Homo sapiens WIPF2 WAS/WASL-interacting protein family member 2 [Q8TF74] (entries 1 to 200 of 401)

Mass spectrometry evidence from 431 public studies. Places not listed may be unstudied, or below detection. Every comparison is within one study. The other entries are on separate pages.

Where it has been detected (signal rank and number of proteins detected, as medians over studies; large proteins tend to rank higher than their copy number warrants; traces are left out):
chorionic villus: #180 of 680 (1 study)
SK-BR-3 cells: #820 of 5700 (2 studies, 460 to 1200)
frontal cortex: #1100 of 5500 (2 studies)
KM12 cells: #1300 of 6700 (1 study)
pancreatic cancer cell lines: #1000 of 3500 (1 study)
dorsolateral prefrontal cortex: #950 of 2800 (1 study)
LX-2 cells: #1600 of 7300 (2 studies, 850 to 2400)
HaCaT cells (Homo sapiens with Human alphaherpesvirus 1): #1500 of 5800 (1 study)
prefrontal cortex: #1400 of 5100 (2 studies, 790 to 2000)
RMG-1 cells: #1100 of 2500 (1 study)
Calu-3 cells (Homo sapiens with Severe acute respiratory syndrome coronavirus 2): #1800 of 7400 (3 studies, 1300 to 2300)
H441 cells: #1900 of 7600 (3 studies, 1500 to 3600)
pancreas: #1800 of 6200 (3 studies, 1700 to 4200)
Calu-3 cells: #2000 of 7400 (2 studies, 1300 to 2600)
VL-17A cells: #1800 of 6100 (1 study)
Ishikawa cells: #1900 of 6800 (1 study)
tumor: #1900 of 6200 (1 study)
kidney tubulointerstitium: #1900 of 6800 (1 study)
QBI-293 cells: #2000 of 7000 (1 study)
colon goblet cells: #2000 of 6800 (1 study)
EA.hy926 cells: #2200 of 7900 (2 studies, 1900 to 2400)
EBC-1 cells: #2100 of 7100 (1 study)
kidney tubules: #1800 of 5000 (1 study)
motor cortex: #1400 of 3000 (1 study)
hippocampus: #1700 of 4200 (3 studies, 1600 to 2600)
medulloblastoma tumor: #2400 of 8300 (1 study)
kidney tubular epithelial cells: #2600 of 9200 (1 study)
breast tumor: #2000 of 5800 (2 studies, 1900 to 2200)
esophagus: #2100 of 5800 (3 studies, 1600 to 3300)
urothelial cells: #2300 of 7500 (1 study)
urothelial cells (Homo sapiens with BK polyomavirus): #2400 of 7500 (1 study)
pancreatic cancer cells: #2300 of 7000 (2 studies, 1600 to 3000)
stem cell-derived islets: #1900 of 4700 (1 study)
brain: #1900 of 4900 (4 studies, 890 to 2600)
DAOY cells: #2100 of 5900 (2 studies, 1900 to 2400)
HEK293A cells: #1800 of 4400 (1 study)
blood outgrowth endothelial cells: #2600 of 8300 (1 study)
glioblastoma tumor: #1600 of 3100 (1 study)
HCCLM3 cells: #2100 of 5800 (1 study)
Caco-2 cells: #2300 of 6800 (3 studies, 2300 to 4100)
entorhinal cortex: #2000 of 4800 (1 study)
perirhinal cortex: #2000 of 4900 (1 study)
pluripotent stem cell-derived neurons: #1800 of 4100 (1 study)
iPSC-derived neurons: #2500 of 7500 (4 studies, 1000 to 3300)
intestine: #1400 of 2200 (1 study)
HaCaT cells: #2500 of 7100 (4 studies, 1600 to 3800)
germinal vesicle oocytes: #2300 of 6000 (1 study)
BeWo b30 cells: #1900 of 4000 (1 study)
jejunal enterocytes: #2300 of 6200 (1 study)
keratinocytes: #1900 of 4200 (2 studies, 1300 to 2600)
endothelial colony forming cells: #2700 of 8300 (1 study)
transplanted colon organoids: #2500 of 6700 (1 study)
mammary epithelial and breast cancer cell lines: #2000 of 4300 (1 study)
A-498 cells: #2600 of 7400 (1 study)
induced neurons: #2600 of 7600 (3 studies, 890 to 4600)
urothelial tumor cells: #1900 of 3700 (1 study)
prostate cancer cells: #3000 of 9600 (1 study)
bronchial epithelial cells (Homo sapiens with Severe acute respiratory syndrome coronavirus 2): #2300 of 5400 (1 study)
renal proximal tubular epithelial cells: #2700 of 7500 (1 study)
bronchial epithelial cells (Homo sapiens with Severe acute respiratory syndrome-related coronavirus): #2300 of 5400 (1 study)
kidney endothelial cells: #2900 of 8500 (1 study)
BT-20 cells: #2800 of 8100 (1 study)
glioblastoma cells: #2700 of 7200 (3 studies, 2200 to 3600)
HPAC cells: #2500 of 6100 (1 study)
mammary xenograft tumor (Homo sapiens with Mus musculus): #2800 of 8100 (1 study)
MNT-1 cells: #2400 of 5800 (2 studies, 2200 to 2600)
MRC-5 cells: #2400 of 5900 (1 study)
SNU-C5 cells (Homo sapiens with Escherichia coli): #3000 of 9100 (1 study)
SNU-423 cells: #2600 of 6600 (1 study)
RKO cells: #2700 of 7000 (5 studies, 1500 to 4000)
colon organoids: #2800 of 7500 (1 study)
Caco-2 cells (Homo sapiens with Severe acute respiratory syndrome coronavirus 2): #2600 of 6300 (2 studies, 2300 to 2800)
renal proximal tubular epithelial cells (Homo sapiens with BK polyomavirus): #2800 of 7500 (1 study)
MRC-5 cells (Homo sapiens with Simian adenovirus Y25 with Severe acute respiratory syndrome coronavirus 2): #2500 of 5900 (1 study)
A2780 cells: #2800 of 7300 (3 studies, 2700 to 3100)
A549 cells (Homo sapiens with Simian adenovirus Y25 with Severe acute respiratory syndrome coronavirus 2): #2600 of 6400 (1 study)
cerebral cortex: #2400 of 5500 (4 studies, 2200 to 3000)
lung endothelial cells: #3000 of 8500 (1 study)
bronchial epithelial cells: #2400 of 5500 (1 study)
dermal microvascular endothelial cells: #2700 of 6700 (2 studies, 2400 to 3000)
SW1990 cells: #2800 of 7000 (1 study)
SNU-C5 cells: #3000 of 8000 (1 study)
LGG275 astrocytoma cells: #2400 of 5300 (1 study)
brain endothelial cells: #3100 of 8500 (1 study)
melanoma cells: #2900 of 7400 (1 study)
liver endothelial cells: #3100 of 8400 (1 study)
CA1 region of hippocampus: #2500 of 5300 (1 study)
lung: #3300 of 9800 (2 studies, 2500 to 4200)
trophectoderm-like cells: #3200 of 8600 (1 study)
mesenchymal stem cells: #2700 of 6300 (1 study)
low-grade serous ovarian carcinoma cell lines: #2500 of 5500 (1 study)
CaOV3 cells: #2400 of 5000 (1 study)
HT-29 cells: #3100 of 8300 (4 studies, 2300 to 3700)
middle temporal gyrus: #2000 of 3200 (1 study)
Huh7 cells (Homo sapiens with SARS coronavirus): #2800 of 6500 (1 study)
sensorimotor cortex: #2000 of 3200 (1 study)
pancreatic neuroendocrine neoplasm: #2900 of 7000 (1 study)
articular chondrocytes: #3000 of 7200 (1 study)
SKOV3-IP1 cells: #2800 of 6300 (1 study)
HFFF2 cells (Homo sapiens with Human betaherpesvirus 5): #2900 of 6800 (1 study)
cancer cell lines: #2900 of 6900 (2 studies, 2600 to 3200)
KM12L4a cells: #2600 of 5600 (1 study)
intestinal organoid monolayers (Homo sapiens with microbial community): #2800 of 6300 (1 study)
pancreatic islets: #2600 of 5200 (2 studies, 1500 to 3700)
brain organoids (Homo sapiens with Oropouche virus): #2600 of 5200 (1 study)
BT-474 cells: #2800 of 6100 (3 studies, 2000 to 2900)
cardiac endothelial cells: #3300 of 8400 (1 study)
jejunal mucosa: #2900 of 6400 (1 study)
HepG2 cells: #3100 of 7400 (12 studies, middle half 2500 to 3700)
A549 cells (Homo sapiens with Influenza A virus): #3300 of 8600 (3 studies, 2400 to 4100)
Hep3B2.1-7 cells: #2900 of 6600 (1 study)
IGROV1 cells: #2600 of 5200 (1 study)
22Rv1 cells: #2600 of 5100 (4 studies, 1200 to 4000)
HCT-15 cells: #2800 of 5900 (2 studies, 2600 to 3000)
colorectal adenoma: #2600 of 5200 (2 studies, 2500 to 2700)
HUVEC: #3200 of 7500 (4 studies, 2800 to 4000)
jejunal enteroids: #3000 of 6700 (1 study)
H1299 cells: #3200 of 7500 (2 studies, 2200 to 4200)
iPSC-derived neural cells: #3400 of 8300 (1 study)
MCF10A cells: #3200 of 7300 (4 studies, 2600 to 4200)
cancer-associated fibroblasts: #3000 of 6400 (1 study)
ovarian clear cell carcinoma cells: #2900 of 6100 (1 study)
LM2 cells: #3200 of 7100 (1 study)
hippocampal graft (Homo sapiens with Mus musculus): #3300 of 7600 (1 study)
exocrine pancreas: #2900 of 5800 (2 studies, 2800 to 2900)
MIA PaCa-2 cells: #3000 of 6500 (6 studies, 2300 to 5100)
EGI-1 cells: #2900 of 5800 (1 study)
A549-ACE2 cells (Homo sapiens with Severe acute respiratory syndrome-related coronavirus): #2900 of 5700 (1 study)
Panc 10.05 cells: #2800 of 5500 (1 study)
LS180 cells: #4000 of 11000 (1 study)
HUVEC-CS cells: #2900 of 5900 (1 study)
urothelial tumoroids: #2400 of 3800 (1 study)
ARPE-19 cells: #3500 of 8300 (1 study)
epidermis of skin equivalent: #2300 of 3700 (1 study)
induced pluripotent stem cells: #3400 of 7800 (8 studies, middle half 3000 to 3900)
temporal lobe: #2400 of 3800 (1 study)
embryonic stem cells: #3600 of 9000 (3 studies, 2600 to 4300)
stratum corneum: #2300 of 3500 (1 study)
blood platelets: #2500 of 4100 (1 study)
MelJuSo cells: #3200 of 6700 (1 study)
BT-549 cells: #3200 of 7000 (3 studies, 1300 to 4400)
dermal fibroblasts: #3000 of 5900 (3 studies, 2800 to 4300)
NCI-H2030 cells: #3100 of 6200 (1 study)
A549 cells: #3300 of 7300 (17 studies, middle half 2700 to 4000)
A549-ACE2 cells (Homo sapiens with Severe acute respiratory syndrome coronavirus 2): #3000 of 6000 (2 studies, 2900 to 3100)
substantia nigra: #2800 of 5000 (2 studies, 2600 to 2900)
Panc-1 cells: #3200 of 6600 (5 studies, 2800 to 4200)
ovarian tumor: #3600 of 8100 (2 studies, 3000 to 4200)
U2OS cells: #3400 of 7500 (8 studies, middle half 3300 to 3800)
iPSC-derived dopaminergic neurons: #3700 of 8800 (1 study)
Huh7 cells: #3500 of 7600 (7 studies, 2500 to 5200)
A549-ACE2 cells: #3100 of 6000 (2 studies, 2800 to 3300)
SUM159PT cells: #3100 of 6000 (2 studies, 2400 to 3800)
premotor cortex: #2400 of 3700 (1 study)
A375 cells: #3400 of 7400 (6 studies, 1000 to 4400)
KURAMOCHI cells: #2900 of 5100 (1 study)
white matter: #3300 of 6900 (1 study)
MFM223 and MDA-MB-231 cells: #3400 of 6900 (1 study)
PNT1A cells: #3000 of 5300 (1 study)
medulloblastoma: #3600 of 7700 (2 studies, 2400 to 4800)
HFFF-TERT fibroblasts (Homo sapiens with Human betaherpesvirus 5): #3600 of 7800 (1 study)
iPSC-derived cardiomyocytes: #3800 of 8800 (2 studies, 3500 to 4200)
head and neck squamous cell carcinoma tumor: #3900 of 9200 (1 study)
JHOC-5 cells: #3400 of 6900 (2 studies, 2800 to 4000)
AGS cells: #3000 of 5300 (3 studies, 1900 to 3300)
iPSC-derived neuronal cells: #3600 of 7600 (1 study)
MCF7 and T47D cells: #3600 of 7400 (1 study)
MDA-MB-468 cells: #3400 of 6700 (3 studies, 2900 to 3400)
N/TERT keratinocytes: #2800 of 4700 (1 study)
AsPC-1 cells: #3400 of 6700 (1 study)
aortic endothelial cells: #3900 of 8600 (1 study)
MCF-7 cells: #3600 of 7300 (12 studies, middle half 2800 to 4200)
K029A cells: #3400 of 6600 (1 study)
HEK293T cells: #3600 of 7300 (14 studies, middle half 2900 to 4100)
DLD-1 cells: #3400 of 6600 (5 studies, 1700 to 4500)
Huh7 cells (Homo sapiens with MERS coronavirus): #3500 of 6900 (1 study)
OVSAHO cells: #3000 of 5000 (1 study)
colon: #2900 of 4600 (4 studies, 2100 to 4100)
TT cells: #3800 of 8100 (1 study)
AC16 cells (Homo sapiens with Severe acute respiratory syndrome coronavirus 2): #2800 of 4400 (1 study)
liver: #3600 of 7000 (3 studies, 2900 to 4700)
exocrine pancreas parenchyma: #3300 of 5900 (1 study)
U251 cells: #3500 of 6500 (2 studies, 3300 to 3600)
colorectal tumor: #4300 of 10000 (1 study)
luminal progenitor cells: #3300 of 5800 (1 study)
neural progenitor cells: #3700 of 7500 (2 studies, 3000 to 4500)
kidney: #2700 of 3900 (1 study)
GP2d cells: #3400 of 6200 (1 study)
pericytes (Homo sapiens with Severe acute respiratory syndrome coronavirus 2): #3500 of 6500 (1 study)
LNCaP AI cells: #3600 of 6700 (1 study)
SH-SY5Y cells: #4000 of 8400 (9 studies, middle half 3400 to 4900)
cultured cancer cells: #4000 of 8300 (1 study)
NB1 cells: #4000 of 8300 (2 studies)
2-cell embryo: #3400 of 6100 (1 study)
OECM-1 cells: #3600 of 6700 (1 study)
high-grade glioma: #3000 of 4600 (1 study)
embryoid bodies: #3800 of 7200 (1 study)
RCC4 cells: #3500 of 6300 (1 study)
mesangial cells: #3700 of 6800 (1 study)
lentoid bodies: #4200 of 8700 (1 study)